Leucine rich repeat containing 47 (LRRC47) in Gallus gallus [A0A3Q2U7A5]

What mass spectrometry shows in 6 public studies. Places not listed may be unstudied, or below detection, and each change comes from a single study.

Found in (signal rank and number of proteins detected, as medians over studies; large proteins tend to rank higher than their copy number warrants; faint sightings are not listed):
- DT40 cells  no. 1200 of 4100 (1 study)
- bursa of Fabricius (Gallus gallus with Reticuloendotheliosis virus)  no. 1400 of 5600 (1 study)
- liver  no. 1400 of 5300 (1 study)
- brain  no. 1700 of 6300 (1 study)
- chondrogenic micromass culture  no. 1700 of 5900 (1 study)
- midbrain  no. 2700 of 5800 (1 study)

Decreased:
- day 6 vs day 1 of chondrogenic culture — chondrogenic micromass cultures from chicken embryonic limb bud chondroprogenitor cells — 2.5-fold (n=3)